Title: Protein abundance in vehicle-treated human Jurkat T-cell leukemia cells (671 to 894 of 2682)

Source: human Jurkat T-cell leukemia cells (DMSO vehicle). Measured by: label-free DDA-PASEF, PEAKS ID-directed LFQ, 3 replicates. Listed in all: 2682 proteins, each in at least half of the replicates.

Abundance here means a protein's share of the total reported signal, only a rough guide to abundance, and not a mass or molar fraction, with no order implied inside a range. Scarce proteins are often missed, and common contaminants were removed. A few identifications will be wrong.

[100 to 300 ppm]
• ATP-binding cassette sub-family F member 2 (ABCF2) [Q9UG63]
• Acetyl-CoA acetyltransferase, cytosolic (ACAT2) [Q9BWD1]
• Aconitate hydratase, mitochondrial (ACO2) [Q99798]
• Acyl-coenzyme A thioesterase 13 (ACOT13) [Q9NPJ3]
• Alpha-actinin-4 (ACTN4) [O43707]
• Alpha-centractin (ACTR1A) [P61163]
• Actin-related protein 2 (ACTR2) [P61160]
• Adenylate kinase 2, mitochondrial (AK2) [P54819]
• Fructose-bisphosphate aldolase C (ALDOC) [P09972]
• Annexin A2 (ANXA2) [P07355]
• Putative annexin A2-like protein (ANXA2P2) [A6NMY6]
• Actin-related protein 2/3 complex subunit 2 (ARPC2) [O15144]
• Actin-related protein 2/3 complex subunit 5-like protein (ARPC5L) [Q9BPX5]
• ATP synthase F(1) complex subunit epsilon, mitochondrial (ATP5F1E) [P56381]
• ATP synthase peripheral stalk subunit b, mitochondrial (ATP5PB) [P24539]
• V-type proton ATPase subunit B, brain isoform (ATP6V1B2) [P21281]
• V-type proton ATPase subunit G 1 (ATP6V1G1) [O75348]
• Bromodomain adjacent to zinc finger domain protein 1A (BAZ1A) [Q9NRL2]
• B-cell receptor-associated protein 31 (BCAP31) [P51572]
• Pre-mRNA-splicing factor SPF27 (BCAS2) [O75934]
• Biliverdin reductase A (BLVRA) [P53004]
• Bromodomain-containing protein 4 (BRD4) [O60885]
• Complement component 1 Q subcomponent-binding protein, mitochondrial (C1QBP) [Q07021]
• Multifunctional protein CAD (CAD) [P27708]
• Calumenin (CALU) [O43852]
• Calnexin (CANX) [P27824]
• Macrophage-capping protein (CAPG) [P40121]
• CD2-associated protein (CD2AP) [Q9Y5K6]
• Leukocyte surface antigen CD47 (CD47) [Q08722]
• Cyclin-dependent kinase 12 (CDK12) [Q9NYV4]
• Cyclin-dependent kinase 5 (CDK5) [Q00535]
• Protein CDV3 homolog (CDV3) [Q9UKY7]
• CUGBP Elav-like family member 2 (CELF2) [O95319]
• Chromodomain-helicase-DNA-binding protein 1 (CHD1) [O14646]
• CLIP-associating protein 2 (CLASP2) [O75122]
• N-acylneuraminate cytidylyltransferase (CMAS) [Q8NFW8]
• 2',3'-cyclic-nucleotide 3'-phosphodiesterase (CNP) [P09543]
• Coatomer subunit alpha (COPA) [P53621]
• Coatomer subunit beta' (COPB2) [P35606]
• Coatomer subunit gamma-1 (COPG1) [Q9Y678]
• COP9 signalosome complex subunit 2 (COPS2) [P61201]
• COP9 signalosome complex subunit 4 (COPS4) [Q9BT78]
• Coronin-1C (CORO1C) [Q9ULV4]
• Cytochrome c oxidase subunit 5B, mitochondrial (COX5B) [P10606]
• Cleavage and polyadenylation specificity factor subunit 2 (CPSF2) [Q9P2I0]
• Cleavage and polyadenylation specificity factor subunit 7 (CPSF7) [Q8N684]
• Quinone oxidoreductase (CRYZ) [Q08257]
• Citrate synthase, mitochondrial (CS) [O75390]
• Exportin-2 (CSE1L) [P55060]
• Tyrosine-protein kinase CSK (CSK) [P41240]
• Casein kinase II subunit beta (CSNK2B) [P67870]
• Transcriptional repressor CTCF (CTCF) [P49711]
• CTD small phosphatase-like protein 2 (CTDSPL2) [Q05D32]
• Cytochrome c (CYCS) [P99999]
• Small ribosomal subunit protein mS29 (DAP3) [P51398]
• Aspartate--tRNA ligase, cytoplasmic (DARS1) [P14868]
• Dynactin subunit 1 (DCTN1) [Q14203]
• ATP-dependent RNA helicase DDX3Y (DDX3Y) [O15523]
• H/ACA ribonucleoprotein complex subunit DKC1 (DKC1) [O60832]
• DnaJ homolog subfamily C member 9 (DNAJC9) [Q8WXX5]
• Dynamin-1-like protein (DNM1L) [O00429]
• Protein Dr1 (DR1) [Q01658]
• Denticleless protein homolog (DTL) [Q9NZJ0]
• Dynein light chain roadblock-type 1 (DYNLRB1) [Q9NP97]
• Probable rRNA-processing protein EBP2 (EBNA1BP2) [Q99848]
• Elongation factor 1-delta (EEF1D) [P29692]
• Eukaryotic translation initiation factor 1 (EIF1) [P41567]
• Eukaryotic translation initiation factor 3 subunit E (EIF3E) [P60228]
• Elongin-C (ELOC) [Q15369]
• Ribosomal RNA small subunit methyltransferase NEP1 (EMG1) [Q92979]
• Electron transfer flavoprotein subunit alpha, mitochondrial (ETFA) [P13804]
• Ena/VASP-like protein (EVL) [Q9UI08]
• Exosome complex component RRP45 (EXOSC9) [Q06265]
• FAS-associated factor 2 (FAF2) [Q96CS3]
• Protein FAM98B (FAM98B) [Q52LJ0]
• Far upstream element-binding protein 3 (FUBP3) [Q96I24]
• RNA-binding protein FXR1 (FXR1) [P51114]
• Glucose-6-phosphate 1-dehydrogenase (G6PD) [P11413]
• Polypeptide N-acetylgalactosaminyltransferase 2 (GALNT2) [Q10471]
• Neutral alpha-glucosidase AB (GANAB) [Q14697]
• Glutamine synthetase (GLUL) [P15104]
• Cytokine-like nuclear factor N-PAC (GLYR1) [Q49A26]
• Histone H2AX (H2AX) [P16104]
• Histone H3.1t (H3-4) [Q16695]
• Histidine--tRNA ligase, cytoplasmic (HARS1) [P12081]
• Hydroxymethylglutaryl-CoA synthase, cytoplasmic (HMGCS1) [Q01581]
• Histone PARylation factor 1 (HPF1) [Q9NWY4]
• 3-hydroxyacyl-CoA dehydrogenase type-2 (HSD17B10) [Q99714]
• 17S U2 SnRNP complex component HTATSF1 (HTATSF1) [O43719]
• Isocitrate dehydrogenase [NAD] subunit alpha, mitochondrial (IDH3A) [P50213]
• Isocitrate dehydrogenase [NAD] subunit beta, mitochondrial (IDH3B) [O43837]
• Interleukin enhancer-binding factor 2 (ILF2) [Q12905]
• Katanin p60 ATPase-containing subunit A1 (KATNA1) [O75449]
• Voltage-gated potassium channel subunit beta-2 (KCNAB2) [Q13303]
• Chromosome-associated kinesin KIF4A (KIF4A) [O95239]
• Importin subunit alpha-1 (KPNA2) [P52292]
• Lysosome-associated membrane glycoprotein 1 (LAMP1) [P11279]
• La-related protein 1 (LARP1) [Q6PKG0]
• LIM and SH3 domain protein 1 (LASP1) [Q14847]
• Mitochondrial proton/calcium exchanger protein (LETM1) [O95202]
• DNA ligase 1 (LIG1) [P18858]
• DNA ligase 3 (LIG3) [P49916]
• Lon protease homolog, mitochondrial (LONP1) [P36776]
• Alpha-2-macroglobulin receptor-associated protein (LRPAP1) [P30533]
• Leucine-rich repeat flightless-interacting protein 2 (LRRFIP2) [Q9Y608]
• U6 snRNA-associated Sm-like protein LSm4 (LSM4) [Q9Y4Z0]
• U6 snRNA-associated Sm-like protein LSm7 (LSM7) [Q9UK45]
• Cell growth-regulating nucleolar protein (LYAR) [Q9NX58]
• Dual specificity mitogen-activated protein kinase kinase 2 (MAP2K2) [P36507]
• Malignant T-cell-amplified sequence 1 (MCTS1) [Q9ULC4]
• NAD-dependent malic enzyme, mitochondrial (ME2) [P23368]
• MICOS complex subunit MIC13 (MICOS13) [Q5XKP0]
• Metastasis-associated protein MTA2 (MTA2) [O94776]
• Bifunctional methylenetetrahydrofolate dehydrogenase/cyclohydrolase, mitochondrial (MTHFD2) [P13995]
• Nucleosome assembly protein 1-like 4 (NAP1L4) [Q99733]
• Alpha-soluble NSF attachment protein (NAPA) [P54920]
• Condensin complex subunit 2 (NCAPH) [Q15003]
• NADH dehydrogenase [ubiquinone] 1 alpha subcomplex subunit 7 (NDUFA7) [O95182]
• NADH dehydrogenase [ubiquinone] 1 beta subcomplex subunit 10 (NDUFB10) [O96000]
• NADH dehydrogenase [ubiquinone] iron-sulfur protein 3, mitochondrial (NDUFS3) [O75489]
• Polynucleotide 5'-hydroxyl-kinase NOL9 (NOL9) [Q5SY16]
• Nucleolar protein 56 (NOP56) [O00567]
• Puromycin-sensitive aminopeptidase (NPEPPS) [P55786]
• Vesicle-fusing ATPase (NSF) [P46459]
• N-terminal Xaa-Pro-Lys N-methyltransferase 1 (NTMT1) [Q9BV86]
• Oxidized purine nucleoside triphosphate hydrolase (NUDT1) [P36639]
• Nuclear pore complex protein Nup50 (NUP50) [Q9UKX7]
• Nuclear pore complex protein Nup93 (NUP93) [Q8N1F7]
• Polyadenylate-binding protein 4 (PABPC4) [Q13310]
• Lymphokine-activated killer T-cell-originated protein kinase (PBK) [Q96KB5]
• Poly(rC)-binding protein 2 (PCBP2) [Q15366]
• PDZ and LIM domain protein 1 (PDLIM1) [O00151]
• ATP-dependent 6-phosphofructokinase, liver type (PFKL) [P17858]
• PHD finger protein 6 (PHF6) [Q8IWS0]
• 14 kDa phosphohistidine phosphatase (PHPT1) [Q9NRX4]
• Peptidyl-prolyl cis-trans isomerase NIMA-interacting 1 (PIN1) [Q13526]
• Plectin (PLEC) [Q15149]
• DNA polymerase alpha subunit B (POLA2) [Q14181]
• DNA polymerase delta catalytic subunit (POLD1) [P28340]
• DNA polymerase epsilon subunit 3 (POLE3) [Q9NRF9]
• Serine/threonine-protein phosphatase 4 regulatory subunit 2 (PPP4R2) [Q9NY27]
• Serine/threonine-protein phosphatase 6 catalytic subunit (PPP6C) [O00743]
• Protein kinase C alpha type (PRKCA) [P17252]
• Glucosidase 2 subunit beta (PRKCSH) [P14314]
• Pre-mRNA-processing factor 6 (PRPF6) [O94906]
• Pre-mRNA-processing-splicing factor 8 (PRPF8) [Q6P2Q9]
• Phosphoserine aminotransferase (PSAT1) [Q9Y617]
• Proteasome subunit alpha type-1 (PSMA1) [P25786]
• Proteasome subunit beta type-8 (PSMB8) [P28062]
• 26S proteasome non-ATPase regulatory subunit 8 (PSMD8) [P48556]
• Serine/threonine-protein phosphatase 2A activator (PTPA) [Q15257]
• Ras-related protein Rab-11B (RAB11B) [Q15907]
• Ras-related protein Rab-7a (RAB7A) [P51149]
• UV excision repair protein RAD23 homolog B (RAD23B) [P54727]
• DNA repair protein RAD50 (RAD50) [Q92878]
• E3 SUMO-protein ligase RanBP2 (RANBP2) [P49792]
• Retinoblastoma-associated protein (RB1) [P06400]
• RNA-binding protein 14 (RBM14) [Q96PK6]
• Probable RNA-binding protein 19 (RBM19) [Q9Y4C8]
• RNA-binding protein 28 (RBM28) [Q9NW13]
• RNA-binding protein 39 (RBM39) [Q14498]
• Replication factor C subunit 3 (RFC3) [P40938]
• E3 ubiquitin-protein ligase BRE1A (RNF20) [Q5VTR2]
• Ribosomal protein uL16-like (RPL10L) [Q96L21]
• Large ribosomal subunit protein uL11 (RPL12) [P30050]
• Putative ribosomal protein uL13-like (RPL13AP3) [Q6NVV1]
• Dolichyl-diphosphooligosaccharide--protein glycosyltransferase subunit 2 (RPN2) [P04844]
• Ribosomal L1 domain-containing protein 1 (RSL1D1) [O76021]
• RuvB-like 1 (RUVBL1) [Q9Y265]
• Serine--tRNA ligase, cytoplasmic (SARS1) [P49591]
• Sterol carrier protein 2 (SCP2) [P22307]
• Septin-1 (SEPTIN1) [Q8WYJ6]
• Splicing factor 3A subunit 2 (SF3A2) [Q15428]
• Small glutamine-rich tetratricopeptide repeat-containing protein alpha (SGTA) [O43765]
• Adapter SH3BGRL (SH3BGRL) [O75368]
• Amino acid transporter heavy chain SLC3A2 (SLC3A2) [P08195]
• SAFB-like transcription modulator (SLTM) [Q9NWH9]
• U2 small nuclear ribonucleoprotein B'' (SNRPB2) [P08579]
• SNW domain-containing protein 1 (SNW1) [Q13573]
• Sorting nexin-1 (SNX1) [Q13596]
• Protein SON (SON) [P18583]
• Spermidine synthase (SRM) [P19623]
• Signal recognition particle subunit SRP68 (SRP68) [Q9UHB9]
• Single-stranded DNA-binding protein, mitochondrial (SSBP1) [Q04837]
• Serine/threonine-protein kinase 26 (STK26) [Q9P289]
• Succinate--CoA ligase [ADP-forming] subunit beta, mitochondrial (SUCLA2) [Q9P2R7]
• Surfeit locus protein 6 (SURF6) [O75683]
• Transforming acidic coiled-coil-containing protein 3 (TACC3) [Q9Y6A5]
• Transcription initiation factor TFIID subunit 8 (TAF8) [Q7Z7C8]
• TAR DNA-binding protein 43 (TARDBP) [Q13148]
• Tubulin-folding cofactor B (TBCB) [Q99426]
• Transducin beta-like protein 3 (TBL3) [Q12788]
• Transcription factor A, mitochondrial (TFAM) [Q00059]
• Transferrin receptor protein 1 (TFRC) [P02786]
• THO complex subunit 7 (THOC7) [Q6I9Y2]
• Thymocyte nuclear protein 1 (THYN1) [Q9P016]
• Mitochondrial import inner membrane translocase subunit Tim10 (TIMM10) [P62072]
• DNA topoisomerase 2-beta (TOP2B) [Q02880]
• Tripeptidyl-peptidase 2 (TPP2) [P29144]
• Telomerase RNA component interacting RNase (TRIR) [Q9BQ61]
• CCA tRNA nucleotidyltransferase 1, mitochondrial (TRNT1) [Q96Q11]
• Tetratricopeptide repeat protein 4 (TTC4) [O95801]
• Tubulin gamma-1 chain (TUBG1) [P23258]
• Tubulin gamma-2 chain (TUBG2) [Q9NRH3]
• Twinfilin-2 (TWF2) [Q6IBS0]
• Alpha-taxilin (TXLNA) [P40222]
• Splicing factor U2AF 26 kDa subunit (U2AF1L4) [Q8WU68]
• Ubiquitin-like protein 5 (UBL5) [Q9BZL1]
• UBX domain-containing protein 1 (UBXN1) [Q04323]
• Cytochrome b-c1 complex subunit 2, mitochondrial (UQCRC2) [P22695]
• Ubiquitin carboxyl-terminal hydrolase 15 (USP15) [Q9Y4E8]
• Ubiquitin carboxyl-terminal hydrolase 39 (USP39) [Q53GS9]
• Ubiquitin carboxyl-terminal hydrolase 5 (USP5) [P45974]
• Ubiquitin carboxyl-terminal hydrolase 7 (USP7) [Q93009]
• Non-selective voltage-gated ion channel VDAC3 (VDAC3) [Q9Y277]
• Vacuolar protein sorting-associated protein 4B (VPS4B) [O75351]
• Tryptophan--tRNA ligase, cytoplasmic (WARS1) [P23381]
• Ribosome biogenesis protein WDR12 (WDR12) [Q9GZL7]
• WD repeat-containing protein 82 (WDR82) [Q6UXN9]
• Xaa-Pro aminopeptidase 1 (XPNPEP1) [Q9NQW7]
• Transcriptional repressor protein YY1 (YY1) [P25490]
• Zinc finger CCCH-type antiviral protein 1 (ZC3HAV1) [Q7Z2W4]
• Zinc finger protein 143 (ZNF143) [P52747]
• Zinc finger protein 787 (ZNF787) [Q6DD87]